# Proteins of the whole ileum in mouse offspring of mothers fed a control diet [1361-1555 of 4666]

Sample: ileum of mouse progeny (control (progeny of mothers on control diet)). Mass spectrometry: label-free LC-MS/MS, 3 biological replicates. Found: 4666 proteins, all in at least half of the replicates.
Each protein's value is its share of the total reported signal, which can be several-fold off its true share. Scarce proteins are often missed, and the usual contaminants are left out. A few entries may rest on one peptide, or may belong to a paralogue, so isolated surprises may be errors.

rank	gene name	accession	protein name	abundance (ppm)
1361	Esyt2	Q3TZZ7	Extended synaptotagmin-2	82
1362	Ccz1	Q8C1Y8	Vacuolar fusion protein CCZ1 homolog	82
1363	Arl6ip1	Q9JKW0	ADP-ribosylation factor-like protein 6-interacting protein 1	82
1364	Mcm4	P49717	DNA replication licensing factor MCM4	81
1365	Actl6a	Q9Z2N8	Actin-like protein 6A	81
1366	Anp32e	P97822	Acidic leucine-rich nuclear phosphoprotein 32 family member E	81
1367	Tpmt	O55060	Thiopurine S-methyltransferase	81
1368	Bgn	P28653	Biglycan	81
1369	Ang4	Q3TMQ6	Angiogenin-4	81
1370	Vps29	Q9QZ88	Vacuolar protein sorting-associated protein 29	81
1371	Gnpnat1	Q9JK38	Glucosamine 6-phosphate N-acetyltransferase	81
1372	Snrnp70	Q62376	U1 small nuclear ribonucleoprotein 70 kDa	81
1373	Gstt2	Q61133	Glutathione S-transferase theta-2	81
1374	Ago2	Q8CJG0	Protein argonaute-2	80
1375	Sec14l2	Q99J08	SEC14-like protein 2	80
1376	Prg2	Q61878	Bone marrow proteoglycan	80
1377	Afdn	Q9QZQ1	Afadin	80
1378	Sf3a1	Q8K4Z5	Splicing factor 3A subunit 1	80
1379	Lamp1	P11438	Lysosome-associated membrane glycoprotein 1	80
1380	Atp2b4	Q6Q477	Plasma membrane calcium-transporting ATPase 4	80
1381	Apool	Q78IK4	MICOS complex subunit Mic27	80
1382	Mapk13	Q9Z1B7	Mitogen-activated protein kinase 13	79
1383	Eif1	P48024	Eukaryotic translation initiation factor 1	79
1384	Macroh2a1	Q9QZQ8	Core histone macro-H2A.1	79
1385	Dsg2	O55111	Desmoglein-2	79
1386	Clic4	Q9QYB1	Chloride intracellular channel protein 4	79
1387	Tppp3	Q9CRB6	Tubulin polymerization-promoting protein family member 3	79
1388	Ada	P03958	Adenosine deaminase	79
1389	Grpel1	Q99LP6	GrpE protein homolog 1, mitochondrial	78
1390	Tmpo	Q61033	Lamina-associated polypeptide 2, isoforms alpha/zeta	78
1391	Aldh5a1	Q8BWF0	Succinate-semialdehyde dehydrogenase, mitochondrial	78
1392	Cpne1	Q8C166	Copine-1	78
1393	Prkch	P23298	Protein kinase C eta type	78
1394	Tpm4	Q6IRU2	Tropomyosin alpha-4 chain	78
1395	Txndc17	Q9CQM5	Thioredoxin domain-containing protein 17	78
1396	Lmod1	Q8BVA4	Leiomodin-1	77
1397	Ubr4	A2AN08	E3 ubiquitin-protein ligase UBR4	77
1398	Ptgr2	Q8VDQ1	Prostaglandin reductase 2	77
1399	G3bp1	P97855	Ras GTPase-activating protein-binding protein 1	77
1400	Eml2	Q7TNG5	Echinoderm microtubule-associated protein-like 2	77
1401	Ube2k	P61087	Ubiquitin-conjugating enzyme E2 K	77
1402	Oog1	E9Q5G7	Oogenesin-1	76
1403	Prmt5	Q8CIG8	Protein arginine N-methyltransferase 5	76
1404	Ptges2	Q8BWM0	Prostaglandin E synthase 2	76
1405	Plaa	P27612	Phospholipase A-2-activating protein	76
1406	Cttn	Q60598	Src substrate cortactin	76
1407	Bcat2	O35855	Branched-chain-amino-acid aminotransferase, mitochondrial	76
1408	Ndufs4	Q9CXZ1	NADH dehydrogenase [ubiquinone] iron-sulfur protein 4, mitochondrial	76
1409	Man2a1	P27046	Alpha-mannosidase 2	76
1410	Preb	Q9WUQ2	Guanine nucleotide-exchange factor SEC12	76
1411	Hcfc1	Q61191	Host cell factor 1	76
1412	Cp	Q61147	Ceruloplasmin	76
1413	Psmb7	P70195	Proteasome subunit beta type-7	76
1414	Acot11	Q8VHQ9	Acyl-coenzyme A thioesterase 11	76
1415	Cdhr5	Q8VHF2	Cadherin-related family member 5	76
1416	Tap1	P21958	Antigen peptide transporter 1	76
1417	Ap3m1	Q9JKC8	AP-3 complex subunit mu-1	75
1418	Oxsr1	Q6P9R2	Serine/threonine-protein kinase OSR1	75
1419	Mtnd1	P03888	NADH-ubiquinone oxidoreductase chain 1	75
1420	Nup155	Q99P88	Nuclear pore complex protein Nup155	75
1421	Abhd6	Q8R2Y0	Monoacylglycerol lipase ABHD6	75
1422	Ctsa	P16675	Lysosomal protective protein	75
1423	Cfl2	P45591	Cofilin-2	75
1424	Smc3	Q9CW03	Structural maintenance of chromosomes protein 3	75
1425	Pgrmc2	Q80UU9	Membrane-associated progesterone receptor component 2	75
1426	Ndufb9	Q9CQJ8	NADH dehydrogenase [ubiquinone] 1 beta subcomplex subunit 9	74
1427	Mapre1	Q61166	Microtubule-associated protein RP/EB family member 1	74
1428	Mical1	Q8VDP3	[F-actin]-monooxygenase MICAL1	74
1429	Dbt	P53395	Lipoamide acyltransferase component of branched-chain alpha-keto acid dehydrogenase complex, mitochondrial	74
1430	Stim1	P70302	Stromal interaction molecule 1	74
1431	Susd2	Q9DBX3	Sushi domain-containing protein 2	74
1432	Ralb	Q9JIW9	Ras-related protein Ral-B	73
1433	Copz1	P61924	Coatomer subunit zeta-1	73
1434	Myadm	O35682	Myeloid-associated differentiation marker	73
1435	Ndufa6	Q9CQZ5	NADH dehydrogenase [ubiquinone] 1 alpha subcomplex subunit 6	73
1436	Aspa	Q8R3P0	Aspartoacylase	73
1437	Hectd3	Q3U487	E3 ubiquitin-protein ligase HECTD3	73
1438	Fmo2	Q8K2I3	Dimethylaniline monooxygenase [N-oxide-forming] 2	73
1439	Chordc1	Q9D1P4	Cysteine and histidine-rich domain-containing protein 1	73
1440	Comtd1	Q8BIG7	Catechol O-methyltransferase domain-containing protein 1	73
1441	Ctbp1	O88712	C-terminal-binding protein 1	73
1442	Zmpste24	Q80W54	CAAX prenyl protease 1 homolog	73
1443	Nasp	Q99MD9	Nuclear autoantigenic sperm protein	72
1444	Tra2b	P62996	Transformer-2 protein homolog beta	72
1445	Itgb2	P11835	Integrin beta-2	72
1446	Mif	P34884	Macrophage migration inhibitory factor	72
1447	Cd81	P35762	CD81 antigen	72
1448	Abcf1	Q6P542	ATP-binding cassette sub-family F member 1	72
1449	Smpd2	O70572	Sphingomyelin phosphodiesterase 2	72
1450	Npl	Q9DCJ9	N-acetylneuraminate lyase	71
1451	Fkbp8	O35465	Peptidyl-prolyl cis-trans isomerase FKBP8	71
1452	Pck1	Q9Z2V4	Phosphoenolpyruvate carboxykinase, cytosolic [GTP]	71
1453	Tmed4	Q8R1V4	Transmembrane emp24 domain-containing protein 4	71
1454	Klk1	P15947	Kallikrein-1	71
1455	Acp1	Q9D358	Low molecular weight phosphotyrosine protein phosphatase	71
1456	Metap1	Q8BP48	Methionine aminopeptidase 1	71
1457	Dync1i2	O88487	Cytoplasmic dynein 1 intermediate chain 2	71
1458	Actr1b	Q8R5C5	Beta-centractin	71
1459	Tsfm	Q9CZR8	Elongation factor Ts, mitochondrial	71
1460	Luc7l2	Q7TNC4	Putative RNA-binding protein Luc7-like 2	71
1461	Hip1r	Q9JKY5	Huntingtin-interacting protein 1-related protein	71
1462	Srrt	Q99MR6	Serrate RNA effector molecule homolog	71
1463	Gc	P21614	Vitamin D-binding protein	71
1464	Cyp2b10	P12791	Cytochrome P450 2B10	71
1465	Gcat	O88986	2-amino-3-ketobutyrate coenzyme A ligase, mitochondrial	70
1466	Nagk	Q9QZ08	N-acetyl-D-glucosamine kinase	70
1467	Plxnb2	B2RXS4	Plexin-B2	70
1468	Lkaaear1	Q8BIG2	Protein LKAAEAR1	70
1469	Synm	Q70IV5	Synemin	70
1470	Eif2s2	Q99L45	Eukaryotic translation initiation factor 2 subunit 2	70
1471	Sec61g	P60060	Protein transport protein Sec61 subunit gamma	70
1472	Ist1	Q9CX00	IST1 homolog	69
1473	Micu1	Q8VCX5	Calcium uptake protein 1, mitochondrial	69
1474	Khdrbs1	Q60749	KH domain-containing, RNA-binding, signal transduction-associated protein 1	69
1475	Slc44a1	Q6X893	Choline transporter-like protein 1	69
1476	Ccar1	Q8CH18	Cell division cycle and apoptosis regulator protein 1	69
1477	Crot	Q9DC50	Peroxisomal carnitine O-octanoyltransferase	69
1478	Atp6v1e1	P50518	V-type proton ATPase subunit E 1	69
1479	Spcs2	Q9CYN2	Signal peptidase complex subunit 2	69
1480	Pdk3	Q922H2	[Pyruvate dehydrogenase (acetyl-transferring)] kinase isozyme 3, mitochondrial	69
1481	Cgn	P59242	Cingulin	69
1482	Mtrex	Q9CZU3	Exosome RNA helicase MTR4	69
1483	Cd47	Q61735	Leukocyte surface antigen CD47	69
1484	Atp6v1c1	Q9Z1G3	V-type proton ATPase subunit C 1	69
1485	Dpm1	O70152	Dolichol-phosphate mannosyltransferase subunit 1	68
1486	Dad1	P61804	Dolichyl-diphosphooligosaccharide--protein glycosyltransferase subunit DAD1	68
1487	Ankfy1	Q810B6	Rabankyrin-5	68
1488	Rbbp4	Q60972	Histone-binding protein RBBP4	68
1489	Usp7	Q6A4J8	Ubiquitin carboxyl-terminal hydrolase 7	68
1490	Casp3	P70677	Caspase-3	68
1491	Trpm4	Q7TN37	Transient receptor potential cation channel subfamily M member 4	68
1492	Prkab1	Q9R078	5'-AMP-activated protein kinase subunit beta-1	68
1493	Mtdh	Q80WJ7	Protein LYRIC	68
1494	Dnajb11	Q99KV1	DnaJ homolog subfamily B member 11	68
1495	Hspg2	Q05793	Basement membrane-specific heparan sulfate proteoglycan core protein	67
1496	Scrn2	Q8VCA8	Secernin-2	67
1497	Mat2b	Q99LB6	Methionine adenosyltransferase 2 subunit beta	67
1498	Decr2	Q9WV68	Peroxisomal 2,4-dienoyl-CoA reductase [(3E)-enoyl-CoA-producing]	67
1499	Chd4	Q6PDQ2	Chromodomain-helicase-DNA-binding protein 4	67
1500	Sbds	P70122	Ribosome maturation protein SBDS	67
1501	Aldh7a1	Q9DBF1	Alpha-aminoadipic semialdehyde dehydrogenase	67
1502	Snrpa1	P57784	U2 small nuclear ribonucleoprotein A'	67
1503	Slc25a22	Q9D6M3	Mitochondrial glutamate carrier 1	66
1504	Bub3	Q9WVA3	Mitotic checkpoint protein BUB3	66
1505	Sptlc2	P97363	Serine palmitoyltransferase 2	66
1506	Thy1	P01831	Thy-1 membrane glycoprotein	66
1507	Mcm6	P97311	DNA replication licensing factor MCM6	66
1508	Emc1	Q8C7X2	ER membrane protein complex subunit 1	66
1509	Serpina1b	P22599	Alpha-1-antitrypsin 1-2	66
1510	Ppt1	O88531	Palmitoyl-protein thioesterase 1	66
1511	Itpr3	P70227	Inositol 1,4,5-trisphosphate-gated calcium channel ITPR3	66
1512	Bak1	O08734	Bcl-2 homologous antagonist/killer	66
1513	Cops3	O88543	COP9 signalosome complex subunit 3	66
1514	Prodh	Q9WU79	Proline dehydrogenase 1, mitochondrial	66
1515	Drg1	P32233	Developmentally-regulated GTP-binding protein 1	66
1516	Hdhd2	Q3UGR5	Haloacid dehalogenase-like hydrolase domain-containing protein 2	66
1517	Ethe1	Q9DCM0	Persulfide dioxygenase ETHE1, mitochondrial	65
1518	C1qbp	O35658	Complement component 1 Q subcomponent-binding protein, mitochondrial	65
1519	Arhgef1	Q61210	Rho guanine nucleotide exchange factor 1	65
1520	Ndufb11	O09111	NADH dehydrogenase [ubiquinone] 1 beta subcomplex subunit 11, mitochondrial	65
1521	P03987	P03987	Ig gamma-3 chain C region	65
1522	Nup93	Q8BJ71	Nuclear pore complex protein Nup93	64
1523	Nsun2	Q1HFZ0	RNA cytosine C(5)-methyltransferase NSUN2	64
1524	Stxbp3	Q60770	Syntaxin-binding protein 3	64
1525	Tmem33	Q9CR67	Transmembrane protein 33	64
1526	Erbin	Q80TH2	Erbin	64
1527	Vps26a	P40336	Vacuolar protein sorting-associated protein 26A	64
1528	Ppm1a	P49443	Protein phosphatase 1A	63
1529	S100a10	P08207	Protein S100-A10	63
1530	Osbp	Q3B7Z2	Oxysterol-binding protein 1	63
1531	Ndufa7	Q9Z1P6	NADH dehydrogenase [ubiquinone] 1 alpha subcomplex subunit 7	63
1532	Snrpg	P62309	Small nuclear ribonucleoprotein G	62
1533	Pigs	Q6PD26	GPI-anchor transamidase component PIGS	62
1534	Mcm7	Q61881	DNA replication licensing factor MCM7	62
1535	Lrrc47	Q505F5	Leucine-rich repeat-containing protein 47	62
1536	Myo5b	P21271	Unconventional myosin-Vb	62
1537	Psme3	P61290	Proteasome activator complex subunit 3	62
1538	Lama4	P97927	Laminin subunit alpha-4	62
1539	Ptrh2	Q8R2Y8	Peptidyl-tRNA hydrolase 2, mitochondrial	62
1540	Ctsc	P97821	Dipeptidyl peptidase 1	62
1541	Lipe	P54310	Hormone-sensitive lipase	62
1542	Ncbp1	Q3UYV9	Nuclear cap-binding protein subunit 1	62
1543	Usp15	Q8R5H1	Ubiquitin carboxyl-terminal hydrolase 15	61
1544	Galk2	Q68FH4	N-acetylgalactosamine kinase	61
1545	Fam234a	Q8C0Z1	Protein FAM234A	61
1546	Eif3k	Q9DBZ5	Eukaryotic translation initiation factor 3 subunit K	61
1547	Pdcd10	Q8VE70	Programmed cell death protein 10	61
1548	Gorasp2	Q99JX3	Golgi reassembly-stacking protein 2	61
1549	Fbln5	Q9WVH9	Fibulin-5	61
1550	Phgdh	Q61753	D-3-phosphoglycerate dehydrogenase	61
1551	Cox7a2	P48771	Cytochrome c oxidase subunit 7A2, mitochondrial	61
1552	Cdc42bpb	Q7TT50	Serine/threonine-protein kinase MRCK beta	61
1553	Sdhd	Q9CXV1	Succinate dehydrogenase [ubiquinone] cytochrome b small subunit, mitochondrial	61
1554	Aldh3a1	P47739	Aldehyde dehydrogenase, dimeric NADP-preferring	61
1555	Cpox	P36552	Oxygen-dependent coproporphyrinogen-III oxidase, mitochondrial	61